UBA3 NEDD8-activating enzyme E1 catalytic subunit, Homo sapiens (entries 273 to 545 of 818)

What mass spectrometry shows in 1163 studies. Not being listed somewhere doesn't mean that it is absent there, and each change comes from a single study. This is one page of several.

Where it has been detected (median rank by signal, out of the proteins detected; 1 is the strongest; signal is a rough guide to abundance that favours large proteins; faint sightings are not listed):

right atrium: no. 1600 of 5200 (2 studies)
MOLT-16 cells: no. 1200 of 3400 (1 study)
peripheral blood AML blasts: no. 1600 of 5500 (1 study)
skeletal muscle myotubes: no. 1300 of 3400 (2 studies, 920 to 1600)
BT-474 cells: no. 1600 of 5800 (4 studies, 1100 to 1900)
T24 cells: no. 1400 of 4400 (4 studies, 1100 to 1700)
SD-1 cells: no. 1600 of 5700 (1 study)
MDA-MB-231-LM2 cells: no. 1600 of 5600 (1 study)
SUP-T1 cells: no. 1200 of 3100 (1 study)
SKOV3-IP1 cells: no. 1700 of 6300 (1 study)
osteoblasts: no. 1800 of 7100 (1 study)
white matter: no. 1600 of 5200 (2 studies, 1200 to 2000)
KARPAS-45 cells: no. 1300 of 3400 (1 study)
A-498 cells: no. 1600 of 5300 (2 studies, 1500 to 1700)
skin tumor: no. 1800 of 6500 (1 study)
HSB-2 cells: no. 1300 of 3300 (1 study)
SW480 cells: no. 1800 of 6700 (8 studies, middle half 1600 to 2200)
HEL92.1.7 cells: no. 1700 of 5800 (1 study)
pericytes: no. 1800 of 6500 (1 study)
A431/CCKBR cells: no. 1300 of 3500 (1 study)
coronary artery endothelial cells: no. 1400 of 3900 (4 studies, 1200 to 2100)
AsPC-1 cells: no. 1400 of 4000 (3 studies, 1000 to 2200)
iPSC-derived cardiomyocytes: no. 1500 of 4600 (8 studies, middle half 1100 to 2000)
astrocytes (Homo sapiens with Human immunodeficiency virus 1 with Severe acute respiratory syndrome coronavirus 2): no. 1700 of 5600 (1 study)
lung tumor: no. 1500 of 4700 (5 studies, 980 to 3100)
bone marrow mesenchymal stromal cells: no. 1500 of 4800 (2 studies, 1200 to 1900)
T-ALL cells: no. 1900 of 7500 (1 study)
platelets: no. 1300 of 3500 (5 studies, 500 to 2000)
KURAMOCHI cells: no. 1600 of 5100 (1 study)
iPSC-derived neural cells: no. 2000 of 8300 (1 study)
Calu-3 cells (Homo sapiens with Severe acute respiratory syndrome coronavirus 2): no. 1900 of 7400 (4 studies, 1900 to 2400)
pheochromocytoma cells: no. 1400 of 3600 (1 study)
LM2 cells: no. 1900 of 7400 (1 study)
Kasumi-1 cells: no. 1500 of 4500 (3 studies, 930 to 2300)
MV4-11 cells: no. 1800 of 6300 (6 studies, 1400 to 2600)
ventricular zone: no. 1100 of 2600 (1 study)
OCI-AML2 cells: no. 1600 of 5200 (2 studies, 1600 to 1700)
451Lu cells: no. 1400 of 4000 (1 study)
OCI-AML5 cells: no. 1700 of 5900 (1 study)
KG-1a cells: no. 1700 of 6000 (1 study)
imBMEP-A cells: no. 1300 of 3500 (1 study)
SCC13 cells: no. 1500 of 4400 (1 study)
THP-1 macrophages: no. 1600 of 4800 (8 studies, middle half 1400 to 1900)
intestinal organoid monolayers (Homo sapiens with microbial community): no. 1800 of 6300 (1 study)
glioblastoma cells: no. 1800 of 6400 (5 studies, 970 to 2300)
urinary bladder: no. 1500 of 4600 (1 study)
MAST109 cells: no. 2100 of 8700 (1 study)
A549 cells (Homo sapiens with Simian adenovirus Y25 with Severe acute respiratory syndrome coronavirus 2): no. 1800 of 6400 (1 study)
U-87 MG cells: no. 1600 of 5200 (4 studies, 1200 to 2800)
iPSC-derived cardiomyocyte differentiation culture: no. 1500 of 4400 (1 study)
renal proximal tubular epithelial cells: no. 2000 of 7500 (1 study)
GSC456 glioblastoma stem cells: no. 1900 of 7000 (1 study)
Expi293F cells: no. 1300 of 3400 (1 study)
D283 Med cells: no. 2200 of 9600 (1 study)
tumor interstitial fluid: no. 1100 of 2200 (1 study)
exocrine pancreas: no. 1700 of 5800 (2 studies, 1500 to 2000)
HPAC cells: no. 1500 of 4300 (2 studies, 1300 to 1700)
pluripotent stem cell-derived neurons: no. 1500 of 4100 (1 study)
MEL202 R625G-DEG cells: no. 2000 of 7900 (1 study)
left atrium: no. 1700 of 5300 (1 study)
right ventricle myocardium: no. 1200 of 2600 (1 study)
neural progenitor cells: no. 1900 of 6500 (4 studies, 1200 to 2200)
glioma stem cells: no. 1900 of 7000 (3 studies, 1500 to 2500)
neural stem cells: no. 2100 of 8400 (2 studies, 1700 to 2500)
LPS141 cells: no. 1900 of 6600 (1 study)
CD8+ T cells: no. 1200 of 2600 (3 studies, 1000 to 1500)
EBC-1 cells: no. 1600 of 5000 (2 studies, 1400 to 1800)
parietal cortex: no. 1400 of 3700 (1 study)
NCI-H292 cells: no. 1000 of 2000 (1 study)
AGS cells: no. 1700 of 5300 (3 studies, 1500 to 1700)
bladder cancer cell lines: no. 1600 of 4900 (1 study)
MDA-MB-231 cells: no. 1600 of 4700 (34 studies, middle half 1400 to 1900)
HaCaT cells: no. 1900 of 7100 (4 studies, 1600 to 3100)
exocrine pancreas parenchyma: no. 1800 of 5900 (1 study)
astrocytes (Homo sapiens with Severe acute respiratory syndrome coronavirus 2): no. 1700 of 5600 (1 study)
NCI-H2030 cells: no. 1700 of 5600 (2 studies, 1600 to 1900)
HCT116 cells: no. 1700 of 5600 (30 studies, middle half 1500 to 1900)
embryonic stem cells: no. 2000 of 7200 (5 studies, 1100 to 2200)
OCI-AML3 cells: no. 1500 of 4300 (3 studies, 1500 to 1800)
GP2d cells: no. 1800 of 6200 (1 study)
renal proximal tubular epithelial cells (Homo sapiens with BK polyomavirus): no. 2000 of 7500 (1 study)
THP-1 cells: no. 1600 of 4400 (17 studies, middle half 1400 to 1900)
adrenal gland: no. 1900 of 6300 (3 studies, 1700 to 2500)
SK-N-BE(2) cells (Homo sapiens with Human alphaherpesvirus 3): no. 1700 of 5600 (1 study)
jejunal enteroids: no. 1900 of 6700 (1 study)
myoblasts: no. 1400 of 3400 (1 study)
CA1 region of hippocampus: no. 1700 of 5300 (1 study)
bone marrow reticulocytes: no. 980 of 1700 (1 study)
A673 cells: no. 1800 of 5900 (2 studies, 1700 to 1900)
sensorimotor cortex: no. 1300 of 3200 (1 study)
olfactory bulb: no. 1200 of 2700 (1 study)
naive B cells: no. 1400 of 3300 (2 studies, 1200 to 1600)
dermal fibroblasts: no. 1800 of 5700 (9 studies, middle half 1700 to 2500)
A549 cells (Homo sapiens with Severe acute respiratory syndrome coronavirus 2): no. 1800 of 6000 (2 studies, 1800 to 1900)
urothelial cells: no. 2100 of 7500 (1 study)
HCT-15 cells: no. 1800 of 5900 (2 studies, 660 to 3000)
SW1463 cells: no. 2200 of 8600 (1 study)
UPMD2 cells: no. 1300 of 3200 (1 study)
telencephalic organoids: no. 1800 of 5900 (1 study)
monocyte-derived mature dendritic cells (Homo sapiens with Human alphaherpesvirus 2): no. 1500 of 3900 (1 study)
Caki-2 cells: no. 1400 of 3300 (1 study)
pluripotent stem cells: no. 1800 of 5600 (1 study)
prostate cancer cells: no. 2200 of 8400 (2 studies, 1800 to 2500)
Huh7 xenograft tumor (Homo sapiens with Mus musculus): no. 1600 of 4400 (1 study)
iPSC-derived cardiac cells: no. 2000 of 6800 (1 study)
neural stem cell spheroids: no. 1200 of 2600 (1 study)
92-1 cells: no. 1300 of 2900 (1 study)
kidney tubular epithelial cells: no. 2300 of 9200 (1 study)
thyroid gland: no. 1500 of 4100 (2 studies, 1300 to 1800)
Mast97 cells: no. 2200 of 8700 (1 study)
placenta: no. 960 of 1600 (3 studies, 900 to 1200)
MEG-01 cells: no. 2100 of 7300 (2 studies, 1600 to 2500)
OCI-Ly1 cells: no. 2100 of 7900 (1 study)
143B cells: no. 1600 of 4500 (1 study)
Ramos cells: no. 1600 of 4500 (5 studies, 1100 to 2400)
bone marrow stromal stem cells: no. 1500 of 3700 (1 study)
KCNR cells: no. 2300 of 8700 (1 study)
pancreas: no. 1900 of 6200 (3 studies, 1100 to 2200)
trophectoderm-like cells: no. 2300 of 8600 (1 study)
teratoma: no. 1400 of 3400 (1 study)
perirhinal cortex: no. 1700 of 4900 (1 study)
mesangial cells: no. 2000 of 6800 (1 study)
UMRC-2 cells: no. 1200 of 2400 (1 study)
medulla oblongata: no. 1300 of 2900 (1 study)
colorectal tumor: no. 1600 of 4000 (5 studies, 450 to 2300)
OE19 cells: no. 1400 of 3200 (1 study)
skeletal muscle: no. 1400 of 3200 (7 studies, 840 to 2000)
breast: no. 2000 of 6600 (2 studies, 1700 to 2300)
A549-ACE2 cells (Homo sapiens with Severe acute respiratory syndrome coronavirus 2): no. 1900 of 5700 (3 studies, 1800 to 2000)
mature monocyte-derived dendritic cells (Homo sapiens with human herpesvirus 2): no. 1500 of 3800 (1 study)
H441 cells: no. 2200 of 7700 (2 studies, 1900 to 2400)
ACHN cells: no. 1400 of 3400 (1 study)
SUM159PT cells: no. 1900 of 5600 (5 studies, 1600 to 3000)
SK-BR-3 cells: no. 1800 of 5600 (3 studies, 1600 to 3000)
NCI-H838 cells: no. 1400 of 3100 (1 study)
OVCAR-3 cells: no. 2300 of 8700 (2 studies, 1100 to 3500)
keratinocytes: no. 1600 of 4100 (6 studies, 1500 to 2000)
adipose tissue mast cells: no. 1400 of 3000 (1 study)
seminal vesicle: no. 1100 of 1800 (1 study)
kidney tubulointerstitium: no. 2100 of 6800 (1 study)
HFE cells: no. 1000 of 1700 (1 study)
MRC-5 cells (Homo sapiens with Simian adenovirus Y25 with Severe acute respiratory syndrome coronavirus 2): no. 1900 of 5900 (1 study)
paraganglioma: no. 1500 of 3500 (1 study)
bronchial epithelial cells (Homo sapiens with Severe acute respiratory syndrome coronavirus 2): no. 1800 of 5400 (1 study)
blood neutrophils: no. 1600 of 4100 (5 studies, 1200 to 1800)
AMO-1 cells: no. 1600 of 3900 (2 studies, 1500 to 1600)
colon cancer cells: no. 2000 of 6100 (1 study)
pancreatic islets: no. 1700 of 4700 (3 studies, 1500 to 1900)
SeAx cells: no. 1500 of 3500 (1 study)
ML-2 cells: no. 1900 of 5800 (1 study)
QBI-293 cells: no. 2100 of 7000 (1 study)
Calu-3 cells: no. 2200 of 7400 (2 studies, 2000 to 2300)
A549 cells: no. 2000 of 6500 (24 studies, middle half 1600 to 2300)
HT-29 cells: no. 2200 of 7500 (5 studies, 1400 to 3200)
cardiac microtissue: no. 1400 of 3300 (1 study)
hESC-derived organoids: no. 2100 of 7200 (1 study)
ARPE-19 cells: no. 2100 of 6600 (2 studies, 1800 to 2300)
PC-3 cells: no. 2000 of 6400 (9 studies, middle half 1800 to 2200)
A549-ACE2 cells: no. 1900 of 5700 (3 studies, 1900 to 2200)
SK-N-SH cells (Homo sapiens with West Nile virus): no. 1400 of 3200 (1 study)
HFFF-TERT fibroblasts (Homo sapiens with Human betaherpesvirus 5): no. 2100 of 7000 (2 studies, 1800 to 2400)
urothelial cells (Homo sapiens with BK polyomavirus): no. 2200 of 7500 (1 study)
liver metastasis: no. 2100 of 7000 (1 study)
BJ fibroblasts: no. 1300 of 2500 (1 study)
bronchial epithelial cells: no. 1900 of 5500 (1 study)
LX-2 cells: no. 2200 of 7300 (2 studies, 2100 to 2300)
293T cells (Homo sapiens with Severe acute respiratory syndrome coronavirus 2): no. 2200 of 7600 (1 study)
umbilical cord blood: no. 1200 of 2200 (1 study)
SK-N-SH cells (Homo sapiens with Japanese encephalitis virus): no. 1400 of 3200 (1 study)
Caki-1 cells: no. 1400 of 2800 (2 studies, 1100 to 1600)
mature monocyte-derived dendritic cells: no. 1600 of 3800 (1 study)
PANC-1 and stellate cell co-culture: no. 1200 of 2000 (1 study)
pericytes (Homo sapiens with Human immunodeficiency virus 1 with Severe acute respiratory syndrome coronavirus 2): no. 2100 of 6500 (1 study)
iPSC-derived retinal pigment epithelium: no. 2200 of 7600 (1 study)
interventricular septum: no. 1900 of 5400 (1 study)
SK-N-SH cells: no. 1500 of 3300 (1 study)
middle temporal gyrus: no. 1500 of 3200 (1 study)
BLM cells: no. 2300 of 7700 (1 study)
osteosarcoma cells: no. 2200 of 7100 (1 study)
K562 cells: no. 2000 of 6000 (22 studies, middle half 1700 to 2600)
MDA-MB-415 cells: no. 1600 of 4000 (1 study)
H4 cells: no. 1900 of 5100 (1 study)
CHME3 cells: no. 1600 of 3800 (1 study)
bone marrow mesenchymal progenitor cells: no. 1500 of 3500 (1 study)
fibroblasts (Homo sapiens with Human betaherpesvirus 5): no. 2200 of 6900 (1 study)
skin mast cells: no. 1400 of 2900 (1 study)
skin-derived mast cells: no. 1700 of 4100 (1 study)
bronchial epithelial cells (Homo sapiens with Severe acute respiratory syndrome-related coronavirus): no. 1900 of 5400 (1 study)
iPSC-derived astrocytes: no. 2200 of 6900 (3 studies, 1600 to 3300)
HepG2 cells: no. 2100 of 6400 (18 studies, middle half 1600 to 2500)
KM12SM cells: no. 2100 of 6700 (1 study)
astrocytes: no. 1700 of 4000 (3 studies, 1200 to 1700)
colorectal cancer organoids: no. 2100 of 6300 (2 studies, 2000 to 2200)
lung: no. 1700 of 4000 (8 studies, middle half 1400 to 1900)
SET-2 cells: no. 2000 of 5900 (1 study)
CHLA-266 cells: no. 1400 of 2700 (1 study)
HMy2.C1R cells: no. 2300 of 7700 (1 study)
pericytes (Homo sapiens with Severe acute respiratory syndrome coronavirus 2): no. 2100 of 6500 (1 study)
UPMM3 cells: no. 1500 of 3200 (1 study)
CD4+ T cells: no. 1900 of 5200 (4 studies, 1000 to 4400)
CaOV3 cells: no. 1900 of 5000 (1 study)
SW48 cells: no. 1500 of 3400 (1 study)
MRC-5 cells: no. 1800 of 4700 (2 studies)
DLD-1 cells: no. 1700 of 4200 (8 studies, middle half 1400 to 1800)
BxPC-3 cells: no. 1300 of 2400 (1 study)
epidermis of skin equivalent: no. 1600 of 3700 (1 study)
PL45 cells: no. 1300 of 2500 (1 study)
MCF7 and T47D cells: no. 2300 of 7400 (1 study)
NCI-H660 cells: no. 2600 of 9500 (1 study)
bone marrow leukemic blasts: no. 1200 of 2200 (1 study)
mature monocyte-derived dendritic cells (Homo sapiens with human herpesvirus 1): no. 1600 of 3800 (1 study)
myoblasts (Homo sapiens with Zika virus): no. 1500 of 3300 (1 study)
giant cell tumor of bone cells: no. 2200 of 7000 (1 study)
granulosa cells: no. 1800 of 4600 (3 studies, 1600 to 2900)
HPB-ALL cells: no. 1500 of 3200 (1 study)
microglia: no. 2300 of 7200 (1 study)
cerebellum: no. 1600 of 3700 (5 studies, 850 to 2600)
head and neck squamous cell carcinoma tumor: no. 2600 of 9200 (1 study)
ES-2 cells: no. 1900 of 4800 (1 study)
NUGC cells: no. 1300 of 2200 (1 study)
Huh7 cells: no. 2300 of 7400 (8 studies, middle half 2000 to 2600)
THP-1 cells (Homo sapiens with Mycobacterium marinum): no. 1500 of 3100 (1 study)
H1944 cells: no. 1400 of 2700 (1 study)
monocyte-derived macrophages: no. 2000 of 5700 (6 studies, 400 to 2500)
T47D cells: no. 1900 of 5200 (6 studies, 1300 to 2300)
temporal lobe: no. 1700 of 3800 (1 study)
Huh1 cells: no. 2100 of 5900 (2 studies, 1800 to 2300)
frontal cortex: no. 1700 of 3900 (4 studies, 1000 to 2200)
Capan-2 cells: no. 1600 of 3700 (2 studies, 1400 to 1900)
myotubes: no. 1600 of 3500 (2 studies, 1500 to 1700)
MCF10A cells: no. 1800 of 4500 (10 studies, middle half 1400 to 1900)
regulatory T cells: no. 1500 of 3100 (1 study)
occipital cortex: no. 1700 of 3800 (1 study)
pancreatic cancer cell lines: no. 1600 of 3500 (1 study)
iPSC-derived microglia: no. 2200 of 6500 (3 studies, 2100 to 2200)
visceral adipose tissue: no. 1100 of 1600 (1 study)
pancreatic neuroendocrine neoplasm: no. 2300 of 7000 (1 study)
MO3.13 cells: no. 1500 of 3200 (1 study)
breast tumor: no. 1800 of 4100 (7 studies, 690 to 3100)
LUHMES cells: no. 1900 of 4700 (2 studies, 1700 to 2100)
kidney organoids: no. 1700 of 3800 (2 studies, 1300 to 2100)
left ventricle: no. 2000 of 5000 (5 studies, 1500 to 2500)
temporal cortex: no. 1900 of 4800 (2 studies, 1900 to 2000)
prefrontal cortex: no. 2000 of 5100 (2 studies, 1000 to 2900)
intrahepatic cholangiocarcinoma cell lines: no. 1400 of 2700 (1 study)
A549 cells (Homo sapiens with Influenza A virus): no. 2300 of 7100 (4 studies, 1600 to 2800)
SaOS-2 cells: no. 2300 of 7000 (1 study)
conventional CD4+ T cells: no. 1500 of 3000 (1 study)
liver sinusoidal endothelial cells: no. 2300 of 6800 (1 study)
CHP-212 cells: no. 1200 of 1900 (1 study)
OE33 cells: no. 1900 of 4600 (2 studies, 1300 to 2500)
Hs 766T cells: no. 1400 of 2400 (2 studies, 1300 to 1400)
dentate gyrus: no. 1900 of 4900 (1 study)
A549-ACE2 cells (Homo sapiens with Severe acute respiratory syndrome-related coronavirus): no. 2100 of 5700 (1 study)
SW620 cells: no. 2300 of 6700 (4 studies, 1700 to 2500)
RCC4 cells: no. 2200 of 6300 (1 study)
monocyte-derived mature dendritic cells: no. 1800 of 3900 (1 study)
RPTEC/TERT1 cells: no. 1600 of 3300 (2 studies, 1600 to 1700)
monocyte-derived mature dendritic cells (Homo sapiens with Human alphaherpesvirus 1): no. 1800 of 3900 (1 study)
pancreatic β-like cell spheroids: no. 1400 of 2400 (1 study)
Tig120 fibroblasts: no. 1700 of 3500 (1 study)
transplanted colon organoids: no. 1900 of 4700 (1 study)
jejunal enterocytes: no. 2200 of 6200 (1 study)
WPMY-1 cells: no. 1600 of 3100 (1 study)
skeletal muscle fibers: no. 1400 of 2400 (3 studies, 1400 to 1500)
endothelial colony forming cells: no. 2600 of 8300 (1 study)
CD3+ T cells: no. 1600 of 3100 (1 study)
HMC3 cells: no. 2600 of 8100 (2 studies, 1500 to 3600)
urothelial tumor cells: no. 1700 of 3700 (1 study)
OVSAHO cells: no. 2000 of 5000 (1 study)
KMS-34 cells: no. 2000 of 4700 (1 study)
pancreatic cancer cells: no. 2300 of 6300 (3 studies, 800 to 2500)
OCI cells: no. 1500 of 2900 (1 study)